== Protein content of Cupriavidus necator H16 grown on gluconate in nitrogen-replete minimal medium ==

Cupriavidus necator H16 (formerly Ralstonia eutropha) is a soil bacterium that can grow on organic carbon sources or autotrophically on CO2 and hydrogen. It stores carbon as the bioplastic polyhydroxybutyrate when a nutrient such as nitrogen runs short. These cells were grown for 48 h in minimal medium with gluconate as the carbon source and ample ammonium chloride, a balanced condition in which little polyester accumulates. Whole-cell lysates were digested and analysed by shotgun mass spectrometry.

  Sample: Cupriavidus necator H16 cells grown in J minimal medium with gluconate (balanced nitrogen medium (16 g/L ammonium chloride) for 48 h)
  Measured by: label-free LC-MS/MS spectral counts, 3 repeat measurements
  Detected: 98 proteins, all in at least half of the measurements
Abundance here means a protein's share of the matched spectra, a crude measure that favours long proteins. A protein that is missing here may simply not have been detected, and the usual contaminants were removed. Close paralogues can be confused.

1. groEL (Chaperonin GroEL)	9.2%
2. tuf1 (Elongation factor Tu)	6.4%
3. eno (Enolase)	4.7%
4. H16_A0788 (OmpA family protein)	2.3%
5. H16_A0472 (ABC-type transporter, periplasmic component: PAAT family)	2.2%
6. groES (Co-chaperonin GroES)	2.2%
7. atpD (ATP synthase subunit beta)	2.1%
8. dksA1 (RNA polymerase-binding transcription factor DksA)	2.1%
9. maeB (Malic enzyme (NADP))	2%
10. hupB2 (DNA-binding protein HU family)	1.9%
11. hupB3 (DNA-binding protein HU family)	1.7%
12. H16_A0495 (Ysc84 actin-binding domain-containing protein)	1.7%
13. ilvC (Ketol-acid reductoisomerase (NADP(+)))	1.4%
14. fabF (3-oxoacyl-[acyl-carrier-protein] synthase 2)	1.4%
15. frr (Ribosome-recycling factor)	1.4%
16. rpoA (DNA-directed RNA polymerase subunit alpha)	1.3%
17. H16_B0227 (H-NS histone family protein)	1.3%
18. H16_A1399 (ABC transporter substrate-binding protein)	1.3%
19. glnA1 (Glutamine synthetase)	1.2%
20. H16_B2304 (Hypothetical lipoprotein)	1.2%
21. rpsA (30S ribosomal protein S1)	1.1%
22. adhC (S-(hydroxymethyl)glutathione dehydrogenase)	1%
23. livK1 (ABC-type transporter, periplasmic component: HAAT family)	0.97%
24. rpmE2 (Large ribosomal subunit protein bL31B)	0.97%
25. atpA (ATP synthase subunit alpha)	0.97%
26. phaB (Acetoacetyl-CoA reductase)	0.95%
27. mdh (Malate dehydrogenase)	0.94%
28. H16_A1460 (Alkyl hydroperoxide reductase C)	0.89%
29. acnA (Aconitate hydratase)	0.88%
30. H16_A2046 (Hypothetical outer membrane protein)	0.83%
31. H16_A3108 (DNA starvation/stationary phase protection protein)	0.83%
32. phaA (Acetyl-CoA acetyltransferase)	0.82%
33. dnaN (Beta sliding clamp)	0.81%
34. fusA (Elongation factor G)	0.75%
35. hisB (Imidazoleglycerol-phosphate dehydratase)	0.75%
36. rpoB (DNA-directed RNA polymerase subunit beta)	0.74%
37. pdhA (Pyruvate dehydrogenase E1 component)	0.71%, detected in 2 of 3
38. pnp (Polyribonucleotide nucleotidyltransferase)	0.69%, detected in 2 of 3
39. ilvE (Branched-chain-amino-acid aminotransferase)	0.69%, detected in 2 of 3
40. H16_B1672 (Helix-turn-helix XRE-family like protein)	0.69%, detected in 2 of 3
41. H16_A0011 (Beta protein)	0.69%
42. panB (3-methyl-2-oxobutanoate hydroxymethyltransferase)	0.68%
43. dnaK (Chaperone protein DnaK)	0.67%
44. sucB (Dihydrolipoyllysine-residue succinyltransferase component of 2-oxoglutarate dehydrogenase complex)	0.67%
45. nusA (Transcription termination/antitermination protein NusA)	0.67%
46. rpmF (Large ribosomal subunit protein bL32)	0.66%
47. rplQ (Large ribosomal subunit protein bL17)	0.65%
48. coxM1 (Carbon monoxide dehydrogenase homolog, medium chain)	0.65%
49. rplA (Large ribosomal subunit protein uL1)	0.65%
50. H16_A1514 (peptidylprolyl isomerase)	0.63%, detected in 2 of 3
51. cisY (Citrate synthase)	0.62%, detected in 2 of 3
52. pntAa3 (NAD(P) transhydrogenase subunit alpha part 1)	0.61%
53. gapA (Glyceraldehyde-3-phosphate dehydrogenase)	0.59%
54. rplX (Large ribosomal subunit protein uL24)	0.58%, detected in 2 of 3
55. surA (Chaperone SurA)	0.58%, detected in 2 of 3
56. sucC (Succinate--CoA ligase [ADP-forming] subunit beta)	0.57%, detected in 2 of 3
57. H16_A3630 (ABC-type transporter, periplasmic component: HAAT family)	0.54%, detected in 2 of 3
58. H16_A0790 (DUF2059 domain-containing protein)	0.52%
59. gabD3 (NADP-dependent succinate-semialdehyde dehydrogenase I)	0.52%
60. H16_A0496 (DUF5666 domain-containing protein)	0.52%
61. glyA (Serine hydroxymethyltransferase)	0.52%
62. murC (UDP-N-acetylmuramate--L-alanine ligase)	0.51%
63. pdhB (Dihydrolipoyllysine-residue acetyltransferase component of pyruvate dehydrogenase complex)	0.49%, detected in 2 of 3
64. rpsM (Small ribosomal subunit protein uS13)	0.47%, detected in 2 of 3
65. cpoB (Cell division coordinator CpoB)	0.46%, detected in 2 of 3
66. lon (Lon protease)	0.46%, detected in 2 of 3
67. ctaC (Cytochrome c oxidase subunit 2)	0.45%
68. H16_A0935 (ABC-type transporter, periplasmic component)	0.45%
69. dapD (2,3,4,5-tetrahydropyridine-2,6-dicarboxylate N-succinyltransferase)	0.45%
70. rpmC (Large ribosomal subunit protein uL29)	0.45%
71. H16_A2820 (Uncharacterized conserved protein)	0.45%
72. clpP (ATP-dependent Clp protease proteolytic subunit)	0.45%
73. H16_A2637 (Hypothetical membrane associated protein)	0.44%, detected in 2 of 3
74. sdhA (Succinate dehydrogenase flavoprotein subunit)	0.44%, detected in 2 of 3
75. H16_B1103 (BON domain-containing protein)	0.44%, detected in 2 of 3
76. infB (Translation initiation factor IF-2)	0.44%, detected in 2 of 3
77. H16_A3688 (ABC transporter substrate-binding protein)	0.43%, detected in 2 of 3
78. coxS2 ((2Fe-2S)-binding protein)	0.39%, detected in 2 of 3
79. H16_A2662 (PLP-dependent aminotransferase family protein)	0.38%, detected in 2 of 3
80. hisD (Histidinol dehydrogenase)	0.37%
81. ssb (Single-stranded DNA-binding protein)	0.37%
82. H16_B1211 (Amino acid aldolase or racemase)	0.37%
83. paaH2 (3-hydroxyacyl-CoA dehydrogenase)	0.37%
84. odhL (Dihydrolipoyl dehydrogenase)	0.37%
85. H16_A3188 (Hypothetical membrane spanning protein)	0.37%
86. H16_A3060 (Nucleotide-binding protein H16_A3060)	0.37%
87. H16_A2560 (Probable periplasmic serine endoprotease DegP-like)	0.37%
88. ftsA (Cell division protein FtsA)	0.37%
89. bamC (Outer membrane protein assembly factor BamC)	0.37%
90. rpsQ (Small ribosomal subunit protein uS17)	0.36%, detected in 2 of 3
91. H16_A2290 (Acyl carrier protein phosphodiesterase)	0.36%, detected in 2 of 3
92. opcL (Peptidoglycan-associated lipoprotein)	0.31%, detected in 2 of 3
93. H16_A0992 (Lipoprotein)	0.31%, detected in 2 of 3
94. cbbL2/cbbL1 (Ribulose bisphosphate carboxylase large chain, plasmid)	0.29%, detected in 2 of 3
95. pyrF (Orotidine 5'-phosphate decarboxylase)	0.29%, detected in 2 of 3
96. pyrB (Aspartate carbamoyltransferase catalytic subunit)	0.29%, detected in 2 of 3
97. rfbG (CDP-glucose 4,6-dehydratase)	0.29%, detected in 2 of 3
98. metB (O-succinylhomoserine sulfhydrylase)	0.29%, detected in 2 of 3

The chaperonin GroEL, elongation factor Tu and enolase lead the list, followed by outer-membrane OmpA-family protein, periplasmic transporter binding proteins and the nucleoid proteins HU and H-NS, a typical profile for a growing Gram-negative bacterium. The polyhydroxybutyrate pathway enzymes acetyl-CoA acetyltransferase (PhaA) and acetoacetyl-CoA reductase (PhaB) are already detected under nitrogen-replete growth. Values are each protein's share of the sample's spectra rather than absolute amounts, and the three replicates are technical repeats rather than independent cultures. Coverage is shallow, so only the most abundant proteins are represented.